Title: MACROH2A2 – MacroH2A.2 histone in Equus caballus [A0A3Q2HNL9]

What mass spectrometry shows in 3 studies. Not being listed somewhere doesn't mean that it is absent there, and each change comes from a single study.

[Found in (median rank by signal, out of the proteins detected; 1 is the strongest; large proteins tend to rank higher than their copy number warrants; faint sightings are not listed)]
• dental pulp [#160 of 880 (1 study)]
• endometrium [#610 of 2000 (1 study)]
• articular cartilage [#930 of 3000 (1 study)]